== Mus musculus Dnajb6 (DnaJ homolog subfamily B member 6) ==

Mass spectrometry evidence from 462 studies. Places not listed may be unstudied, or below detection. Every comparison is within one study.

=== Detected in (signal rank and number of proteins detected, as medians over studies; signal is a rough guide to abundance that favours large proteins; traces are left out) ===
germinal vesicle oocytes; no. 370 of 3800 (2 studies, 270 to 480)
oocytes; no. 500 of 2000 (5 studies, 120 to 900)
full-grown oocytes; no. 860 of 3200 (2 studies, 510 to 1200)
morula; no. 760 of 2400 (4 studies, 360 to 2300)
pancreatic cancer organoids; no. 1100 of 5100 (1 study)
reticulocytes; no. 710 of 2000 (1 study)
dentate gyrus granule cell layer; no. 1000 of 3700 (1 study)
hippocampal CA pyramidal cell layer; no. 1000 of 3800 (1 study)
forebrain excitatory neurons; no. 1200 of 4700 (1 study)
hematopoietic progenitor cells; no. 1400 of 6600 (1 study)
metaphase II oocytes; no. 720 of 1600 (1 study)
Neuro-2a cells; no. 1500 of 6900 (3 studies, 1400 to 3200)
C2C12 myotubes; no. 1400 of 5300 (2 studies, 1100 to 1600)
neuroblastoma tumor; no. 1700 of 8200 (2 studies, 1700 to 1800)
lung adenocarcinoma cells; no. 1400 of 5500 (1 study)
embryonic stem cells; no. 1400 of 5000 (23 studies, middle half 1000 to 1600)
retina; no. 1400 of 4800 (9 studies, middle half 1300 to 2000)
1-cell embryo; no. 910 of 2000 (2 studies, 900 to 910)
pluripotent stem cells; no. 1700 of 7000 (1 study)
thoracic aorta; no. 1800 of 7900 (1 study)
8-cell embryo; no. 930 of 1900 (4 studies, 760 to 2800)
blood basophils; no. 1300 of 3700 (1 study)
cytotoxic T cells; no. 1800 of 6600 (5 studies, 1500 to 2700)
blastocyst; no. 1400 of 4200 (3 studies, 1100 to 2800)
tenocytes; no. 1700 of 6200 (1 study)
T cells; no. 1800 of 6800 (2 studies, 1300 to 2300)
intestinal crypts; no. 1400 of 4100 (1 study)
blood progenitor cells; no. 2000 of 8300 (1 study)
muscle stem cells; no. 1700 of 5900 (2 studies, 950 to 2500)
NSC-34 cells; no. 1800 of 6300 (1 study)
4-cell embryo; no. 1000 of 2000 (3 studies, 860 to 3300)
Th17 cells; no. 1800 of 6000 (1 study)
sperm; no. 1600 of 4600 (2 studies, 1100 to 2100)
pancreatic cancer cells; no. 2000 of 7100 (1 study)
CD8+ T cells; no. 1900 of 6500 (13 studies, middle half 1700 to 2100)
natural killer cells; no. 1600 of 4600 (2 studies)
right ventricle; no. 1600 of 4600 (3 studies, 1100 to 2100)
mini-oocytes; no. 1900 of 6000 (1 study)
thymus; no. 2200 of 7800 (3 studies, 1800 to 3000)
cerebral cortex; no. 1900 of 5600 (12 studies, middle half 1400 to 2300)
activated CD4+ T cells; no. 1700 of 4600 (2 studies, 1300 to 2100)
gastruloids; no. 1800 of 5000 (1 study)
round spermatids; no. 2000 of 6100 (2 studies, 1700 to 2200)
diaphragm; no. 2000 of 6100 (1 study)
visceral adipose tissue; no. 2000 of 6300 (2 studies, 1400 to 2600)
lung neutrophils; no. 1600 of 3800 (1 study)
Hoxb8 progenitor cells; no. 1800 of 4800 (1 study)
brain; no. 2000 of 5800 (30 studies, middle half 1500 to 2500)
medial prefrontal cortex; no. 1300 of 2400 (1 study)
hepatoma cells; no. 2400 of 8600 (1 study)
peritoneal mast cells; no. 1800 of 4700 (1 study)
striatum; no. 1900 of 5400 (8 studies, middle half 1800 to 2500)
left ventricle; no. 1800 of 4700 (4 studies, 1100 to 2200)
spinal cord; no. 1900 of 5400 (2 studies, 1800 to 2000)
microglia; no. 2200 of 6700 (6 studies, 1200 to 3800)
motor cortex; no. 1200 of 2100 (1 study)
mast cells; no. 2200 of 6600 (1 study)
hippocampus; no. 2000 of 5000 (24 studies, middle half 1600 to 2500)
head; no. 2100 of 5800 (1 study)
NIH-3T3 cells; no. 2200 of 6200 (4 studies, 1300 to 3300)
CGR8 cells; no. 2200 of 6000 (1 study)
gastric epithelial cells; no. 1900 of 4400 (1 study)
intestinal epithelial cells; no. 2400 of 7300 (1 study)
heart; no. 1900 of 4500 (18 studies, middle half 1400 to 2100)
primary neurons; no. 2700 of 9200 (1 study)
kidney glomerulus; no. 2700 of 8800 (1 study)
peritoneal macrophages; no. 2400 of 6800 (1 study)
C2C12 cells; no. 2400 of 7200 (1 study)
podocytes; no. 2500 of 7400 (1 study)
testis; no. 2300 of 6600 (6 studies, 560 to 3300)
splenic red pulp macrophages; no. 2400 of 6400 (1 study)
brown adipose tissue; no. 2300 of 6000 (5 studies, 2200 to 2800)
forebrain; no. 2600 of 7600 (1 study)
colon epithelium (Mus musculus with Citrobacter rodentium); no. 2400 of 6300 (1 study)
lung; no. 2400 of 6300 (13 studies, middle half 1700 to 3500)
neural stem cells; no. 2300 of 6000 (2 studies, 1800 to 2800)
subcutaneous adipose tissue; no. 2300 of 6200 (2 studies, 2200 to 2500)
cerebellum; no. 2300 of 6000 (8 studies, middle half 1600 to 2600)
brain endothelial cells; no. 2200 of 5500 (3 studies, 1100 to 2800)
liver sinusoidal endothelial cells; no. 2400 of 6500 (1 study)
prefrontal cortex; no. 2300 of 5600 (4 studies, 1600 to 3700)
thalamus; no. 2800 of 8800 (1 study)
oocytes and preimplantation embryos; no. 1600 of 2600 (1 study)
CD4+ T cells; no. 2600 of 7100 (7 studies, 2100 to 3800)
induced regulatory T cells; no. 1900 of 3800 (1 study)
colon; no. 2700 of 7500 (5 studies, 1600 to 3800)
MutuDC cells; no. 2500 of 6400 (1 study)
embryo; no. 2300 of 5400 (2 studies, 2000 to 2500)
midbrain; no. 2200 of 5100 (1 study)
cortex; no. 1600 of 2500 (1 study)
hippocampal graft (Homo sapiens with Mus musculus); no. 2700 of 7600 (1 study)
heart left ventricle; no. 2200 of 5100 (2 studies, 1000 to 3400)
cultured microglia; no. 2600 of 7000 (1 study)
muscle; no. 1900 of 3500 (1 study)
hypothalamus; no. 2500 of 6300 (5 studies, 1900 to 2900)
naive CD4+ T cells; no. 2000 of 4200 (2 studies, 1600 to 2400)
renal proximal tubule cells; no. 1400 of 2000 (1 study)
neural retina; no. 2500 of 6200 (2 studies, 2300 to 2800)
cortical neurons; no. 2400 of 5500 (6 studies, 930 to 3100)
CLU177 cells; no. 2100 of 4100 (1 study)
spermatogonia; no. 2500 of 5900 (2 studies, 2400 to 2600)
sublingual gland; no. 2000 of 3900 (1 study)
epididymal white adipose tissue; no. 2200 of 4600 (2 studies, 1500 to 2900)
nucleus pulposus; no. 2100 of 4300 (1 study)
embryonic fibroblasts; no. 2600 of 6400 (16 studies, middle half 2200 to 3500)
lineage-negative bone marrow cells; no. 2100 of 4000 (1 study)
peritoneal exudate cells; no. 2300 of 4700 (1 study)
fibroblasts; no. 2900 of 7900 (1 study)
MII oocytes; no. 2400 of 5200 (3 studies, 950 to 3300)
prostate; no. 1900 of 3100 (2 studies, 1800 to 2000)
kidney tubules; no. 2600 of 6100 (2 studies, 2100 to 3200)
immortalized macrophages; no. 2400 of 4900 (1 study)
spinal cord macrophages; no. 3100 of 8400 (1 study)
corpus callosum; no. 2400 of 5100 (2 studies, 2100 to 2800)
lung fibroblasts; no. 2900 of 7100 (1 study)
activated splenocytes; no. 2500 of 5000 (1 study)
AML cells; no. 2600 of 5600 (1 study)
naive CD8+ T cells; no. 2400 of 4700 (2 studies, 2200 to 2600)
hepatocytes; no. 2800 of 6600 (3 studies, 1900 to 3200)
bone marrow pro/pre-B cells; no. 2300 of 4200 (1 study)
retinal progenitor cells; no. 2400 of 4700 (1 study)
Paneth cells (Mus musculus with Salmonella enterica); no. 2400 of 4600 (1 study)
kidney; no. 2800 of 6600 (13 studies, middle half 2600 to 3700)
femur; no. 2800 of 6200 (1 study)
pancreatic islets; no. 2900 of 7000 (2 studies, 2800 to 3100)
LM3 cells; no. 2700 of 5800 (1 study)
BV-2 cells; no. 2800 of 6200 (3 studies, 2700 to 3000)
RAW264.7 cells; no. 2500 of 5100 (4 studies, 1200 to 3400)
spleen; no. 3000 of 7000 (10 studies, middle half 2400 to 3400)
right atrium; no. 2600 of 5500 (2 studies, 2100 to 3200)
submandibular gland; no. 2200 of 3900 (1 study)
liver; no. 2700 of 5700 (32 studies, middle half 2200 to 3300)
B16-F10 cells; no. 3100 of 7400 (1 study)
Paneth cells; no. 2500 of 4600 (1 study)
colon epithelial cells; no. 3000 of 6800 (3 studies, 2200 to 5200)
astrocytes; no. 3000 of 6800 (2 studies, 980 to 5100)
hippocampal neurons; no. 3300 of 8000 (1 study)
proximal colon; no. 2900 of 5900 (1 study)
intestine; no. 3200 of 7600 (3 studies, 2700 to 3800)
leukemia stem cells; no. 2900 of 6100 (2 studies, 2500 to 3300)
Hoxb8-derived neutrophils; no. 2300 of 3900 (1 study)
spermatocytes; no. 3100 of 7000 (1 study)
pancreas; no. 3300 of 7400 (2 studies, 3100 to 3400)
left atrium; no. 2700 of 5300 (2 studies, 2000 to 3500)
pelvis; no. 2900 of 6100 (1 study)
alveolar type 2 cells; no. 2300 of 3700 (1 study)
calvarial osteoblasts; no. 2600 of 4800 (1 study)
kidney medullary cells; no. 2500 of 4200 (1 study)
lung tumor; no. 2900 of 5500 (1 study)
granulosa cells; no. 2200 of 3200 (1 study)
jejunum; no. 3400 of 7600 (2 studies, 3100 to 3800)
B cells; no. 3200 of 6800 (2 studies, 3000 to 3500)
cultured hippocampal neurons; no. 2600 of 4400 (1 study)
spleen B cells; no. 3000 of 5900 (2 studies, 2800 to 3300)
neocortex; no. 2800 of 5100 (1 study)
Th2 cells; no. 3400 of 7200 (2 studies, 3100 to 3600)
IMG microglial cells; no. 3500 of 7700 (2 studies, 3100 to 3900)
skeletal muscle; no. 3000 of 5600 (4 studies, 2100 to 3200)
aorta; no. 2600 of 4400 (3 studies, 1700 to 2700)
marginal zone B cells; no. 2800 of 4900 (1 study)
Hepa 1-6 cells; no. 3200 of 6100 (2 studies, 2700 to 3600)
splenic marginal zone B cells; no. 2800 of 4900 (1 study)
KP-1 cells; no. 2400 of 3600 (1 study)
circle of Willis; no. 2600 of 4000 (1 study)
activated B cells; no. 3600 of 7800 (2 studies, 2700 to 4400)
T-cell blasts; no. 2600 of 4100 (1 study)
KPK cells; no. 2500 of 3700 (1 study)
small intestine; no. 3200 of 6000 (2 studies, 3000 to 3300)
ovary; no. 3400 of 6900 (2 studies, 3400 to 3500)
distal colon; no. 3200 of 6000 (1 study)
immortalized bone marrow-derived macrophages; no. 2900 of 5100 (3 studies, 2400 to 3100)
ML-1 cells; no. 3500 of 7000 (1 study)
Hoxb8-derived macrophages; no. 3000 of 5100 (2 studies, 2900 to 3000)
gonadal white adipocytes; no. 3600 of 7600 (1 study)
cortical astrocytes; no. 3400 of 6500 (1 study)
Ba/F3 cells; no. 3000 of 5300 (2 studies, 2900 to 3100)
nucleus accumbens; no. 3100 of 5400 (1 study)
spinal cord stem cell cultures; no. 3700 of 7700 (1 study)
forearm bone; no. 3400 of 6400 (1 study)
MEF cells; no. 3000 of 5100 (1 study)
cortical GFP-negative cells; no. 2900 of 4700 (1 study)
primary myoblasts; no. 2700 of 4100 (1 study)
ileum; no. 3300 of 6100 (1 study)
bEnd.3 cells; no. 3100 of 5300 (2 studies, 3000 to 3200)
bone marrow-derived macrophages; no. 3400 of 6300 (5 studies, 2800 to 4900)
BMA3.1A7 cells; no. 3200 of 5500 (1 study)
late 2-cell embryo; no. 3100 of 5200 (2 studies, 2700 to 3500)
J774A.1 cells; no. 3300 of 5900 (1 study)
olfactory bulb; no. 3000 of 4800 (2 studies, 1900 to 4100)
MIN6 cells; no. 4000 of 8300 (1 study)
AML12 cells; no. 2800 of 4100 (1 study)
N9 microglia; no. 3500 of 6300 (1 study)
stomach; no. 3900 of 7700 (2 studies, 3500 to 4300)
cortical neurons (Mus musculus with West Nile virus); no. 3100 of 4800 (1 study)
soleus muscle; no. 2900 of 4200 (1 study)
posterior presomitic mesoderm; no. 3900 of 7400 (1 study)
dorsal root ganglion; no. 4300 of 8800 (2 studies, 4000 to 4500)
adipose tissue; no. 3700 of 6500 (1 study)
MH22a cells; no. 3700 of 6300 (1 study)
LLC cells; no. 3400 of 5500 (1 study)
spinal cord neural stem cells; no. 3400 of 5400 (1 study)
γδT17 cells; no. 3600 of 6100 (1 study)
sciatic nerve; no. 3800 of 6700 (4 studies, 2300 to 4500)
E0771 cells; no. 3600 of 6000 (1 study)
somites; no. 4000 of 7500 (1 study)
lymph node T cells; no. 3900 of 7000 (1 study)
bone marrow; no. 3700 of 6200 (3 studies, 1600 to 4500)
B16 cells; no. 3500 of 5600 (1 study)
bone marrow inflammatory monocytes; no. 3900 of 6700 (1 study)
pancreatic epithelial cells; no. 3500 of 5400 (1 study)
subcutaneous white adipose tissue; no. 3700 of 5900 (2 studies, 3600 to 3900)
gonadal adipose tissue; no. 3900 of 6400 (1 study)
embryo head; no. 4300 of 7400 (1 study)
anterior presomitic mesoderm; no. 4400 of 7500 (1 study)
skin fibroblasts; no. 3800 of 5400 (1 study)
cardiac outflow tract; no. 4100 of 6200 (1 study)
small cell lung cancer cells; no. 4000 of 5700 (1 study)
glomeruli; no. 5200 of 9700 (1 study)
large intestine; no. 4500 of 7300 (1 study)

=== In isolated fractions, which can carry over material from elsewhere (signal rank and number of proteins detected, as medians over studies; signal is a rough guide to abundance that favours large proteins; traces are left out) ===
B16-F10 cells, protein aggregates; no. 140 of 1400 (1 study)
T-cell blasts, exosomes; no. 480 of 3100 (1 study)
embryonic stem cells, chromatin; no. 770 of 6100 (2 studies, 360 to 1200)
embryonic stem cells, mitotic chromosomes; no. 550 of 3100 (1 study)
cerebral cortex, cytosol; no. 1000 of 8200 (1 study)
liver, pericentric heterochromatin; no. 520 of 2100 (1 study)
skeletal muscle, insoluble fraction; no. 490 of 1800 (1 study)
hippocampus, cytosol; no. 1100 of 7800 (1 study)
hippocampus, synaptosomes; no. 950 of 5600 (2 studies, 560 to 1300)
brain, pericentric heterochromatin; no. 710 of 2800 (1 study)
embryonic stem cells, nucleus; no. 1100 of 6700 (1 study)
cerebral cortex, synaptosomes; no. 1300 of 8100 (1 study)
pluripotent stem cells, chromatin; no. 1100 of 5600 (1 study)
stem cells, chromatin; no. 990 of 4300 (1 study)
T-cell blasts, T-cell immunological synaptosomes; no. 900 of 3300 (1 study)
retina photoreceptor segments, photoreceptor segments; no. 900 of 3000 (1 study)
early differentiated embryonic stem cells, chromatin; no. 1100 of 4200 (1 study)
striatum, synaptosomes; no. 1600 of 7800 (1 study)
brain, membranes; no. 1300 of 4600 (1 study)
brain microvessels, microvascular fragments; no. 1900 of 9100 (1 study)
bone marrow, cytoplasm; no. 2000 of 8000 (1 study)

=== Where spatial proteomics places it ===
nucleus; RAW264.7 cells
endoplasmic reticulum (UniProt gives cytoplasm and perinuclear region); cortical neurons

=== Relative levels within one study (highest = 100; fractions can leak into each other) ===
brain 100, liver 42, kidney 41
morula 100, blastocyst 90, 8-cell embryo 68, MII oocytes 51, down to late 1-cell embryo 41
microglia 100, cultured microglia 55, BV-2 cells 40
brain 100, liver 49, kidney 42
heart 100, brain 76, skeletal muscle 49, spleen 46, down to large intestine 29
dorsal spinal cord 100, paw skin 73, dorsal root ganglion 51, sciatic nerve 44
fractions of 4T1 cells: blebbisomes 100, small extracellular vesicles 99, motile vesicles 63, large extracellular vesicles 45, down to 2800 g pellet 28

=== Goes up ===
LPS + IL-4 stimulation vs naive, in primary B cells from mouse lymph nodes, activated in culture: 2.5x (n=3)
activated vs naive, in primary B cells from mouse lymph nodes: 2.2x (n=3)
LPS and IL-4 (24 h) vs naive, in CD19+ B cells sorted from lymph nodes of adult C57BL/6 mice: 1.8x (n=3)
anti-CD40 (40 h) vs naive, in B cells purified from lymph nodes of adult C57BL/6 mice: 1.8x (n=3)
anti-CD40 + IL-4 (40 h) vs naive, in B cells purified from lymph nodes of adult C57BL/6 mice: 1.7x (n=3)
anti-IgM (40 h) vs naive, in B cells purified from lymph nodes of adult C57BL/6 mice: 1.8x (n=3)
anti-IgM + anti-CD40 (40 h) vs naive, in B cells purified from lymph nodes of adult C57BL/6 mice: 2.1x (n=3); this study has 2 more such comparisons
Pex2 knockout vs control, in cerebellum of 10-day-old mice: 1.6x (n=5)
48 h vs 0 h, in mouse embryonic stem cell-derived gastruloids: 1.8x (n=3)
6-AN/Cys@ZIF-8 (24 h) vs untreated, in mouse Hepa1-6 hepatoma cells: 1.5x (n=4)
osmotic stress (sucrose 450 mosm/L, 24 h) vs control medium, both mock transfected, in mouse embryonic fibroblast (MEF) cells: 3x (n=5)
osmotic stress (sucrose 450 mosm/L, 24 h) vs control medium, both Bpgm knockdown, in mouse embryonic fibroblast (MEF) cells: 3.8x (n=5)
beta-cell Vps41 knockout vs floxed control, in pancreatic islets of female mice: 4.4x (n=3)
Psmb7 knockout vs ROSA control knockout, untreated, in RAW264.7-Dox-Cas9 mouse macrophage cells with Cas9 induced by doxycycline: 1.5x (n=3)
Psmb7 knockout vs ROSA control knockout, both stimulated with LPS, in RAW264.7-Dox-Cas9 mouse macrophage cells with Cas9 induced by doxycycline: 1.7x (n=3)
rod-specific Vhl knockout vs control, in outer nuclear layer of retinas from 2.5-month-old mice: 1.7x (n=6)
early pachytene vs zygotene spermatocytes, in sorted male germ cells from mouse testis: 1.5x (n=3)

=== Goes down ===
5 uM corticosterone (24 h) vs medium control, in mouse brain endothelial bEnd.3 cells: 3x (n=5)
sorafenib vs DMSO, in C2C12 mouse myotubes: 2.4x (n=3)
72 h vs 0 h, in mouse embryonic stem cell-derived gastruloids: 1.8x (n=3)
Pam3CSK4 priming then transfected lipid IVa vs untreated, in immortalized bone-marrow-derived macrophages from mice: 5x (n=3)
bleomycin vs saline, in Vcan heterozygous mice, in lung tissue of mice: 1.9x (n=3)
4F mini-oocytes (day 21) vs in vivo fully grown oocytes, in oocyte-like cells (mini-oocytes) induced in culture from mouse embryonic stem cells vs fully grown oocytes collected from ovaries of mice: 1.9x (n=3)
postnatal day 15 vs day 10, in oocytes isolated from mouse ovaries: 1.7x (n=6)
IFN-γ activation vs resting, in phagosomes isolated from RAW264.7 mouse macrophages: 2.1x (n=3)

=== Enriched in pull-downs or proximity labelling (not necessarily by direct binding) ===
FAM134B1/FAM134B2 complex pull-down vs uninduced control, in BiCAP GFP-trap pull-downs of FAM134B1-Venus fragment complexes from C2C12 myotubes: quantified only in Myotube B1/B2 dox (n=4)
FLNc d18-21 pull-down vs FLNc d1-3 pull-down, in pull-downs with recombinant human FLNc domains from lysates of differentiated mouse C2 myotubes: 3.5x (n=5)
HDAC1-FLAG pull-down vs control pull-down, in anti-FLAG pull-downs from mouse embryonic fibroblasts: 2.2x (n=4)
FLAG-Eif4a2 isoform 1 pull-down vs empty FLAG vector, in anti-FLAG pull-downs from Eif4a2-knockout mouse embryonic stem cells: 2.3x (n=3)
FLAG-Eif4a2 PTC pull-down vs empty FLAG vector, in anti-FLAG pull-downs from Eif4a2-knockout mouse embryonic stem cells: 5.5x (n=3)
SPIC-GFP pull-down vs wild-type control pull-down, 2i inhibitors and LIF for 3 days, in anti-GFP pull-downs from nuclear extracts of mouse E14 embryonic stem cells: 6x (n=3)
BMAL1 pull-down vs control IgG, in anti-BMAL1, anti-CLOCK and control IgG chromatin pull-downs from crosslinked nuclear extracts of kidney of adult C57BL/6N mice: quantified only in Kidney BMAL1 (n=4)
GST-Zfp697 pull-down vs GST alone, in GST pull-downs from nuclear extracts of livers of adult male C57BL/6N mice: quantified only in GST-Zfp697 (n=3)
FLAG-Trnp1 pull-down vs untagged Trnp1 control, in anti-FLAG pull-downs from nuclear extracts of mouse P19 cells expressing Trnp1: 39x (n=3)

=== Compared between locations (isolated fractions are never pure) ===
isolated brain endothelial cells vs full brain tissue, in Mus musculus: 2.9x higher (n=4)
dorsal spinal cord vs dorsal root ganglia, in Mus musculus: 2x higher (n=6)
BFP-positive vs reporter-negative cells, in FACS-sorted cells from mouse embryonic stem cell-derived gastruloids: 2.5x higher (n=3)
kidney vs brain, in Mus musculus: 2.5x lower (n=2)
kidney vs brain, in Mus musculus: 2.4x lower (n=2)
liver vs brain, in Mus musculus: 2.4x lower (n=2)
liver vs brain, in Mus musculus: 2x lower (n=2)
nucleus vs cytosol, in mouse neural stem cells: 1.7x lower (n=4)
right atrium vs right ventricle, in heart tissue of mice: 1.7x higher (n=3)
TIS vs parental cell lysate, in Mus musculus T-cell blasts: 3.8x higher (n=3)
exosomes vs parental cell lysate, in Mus musculus T-cell blasts: 47x higher (n=3)
TIS vs parental cell lysate, in Mus musculus T-cell blasts: 11x higher (n=3)
exosomes vs parental cell lysate, in Mus musculus T-cell blasts: 3.9x higher (n=3)
thymus vs spleen, in Mus musculus: 2x higher (n=3)

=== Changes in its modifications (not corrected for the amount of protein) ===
S15 phosphorylation (O54946): Ybx1 shRNA knockdown vs non-targeting shRNA, in mouse Ba/F3 pro-B cells expressing JAK2 V617F: 2.5x lower (n=4)
T194 phosphorylation (O54946): K3 tauopathy transgenic vs wild type, both vehicle-treated, in brain hemispheres of mice: 1.4x higher (n=4)
Y65 phosphotyrosine (O54946): Fgfr2 lacking exon 18 vs full-length Fgfr2, in mouse NMuMG mammary epithelial cells stably expressing the indicated construct: 3.1x lower (n=3)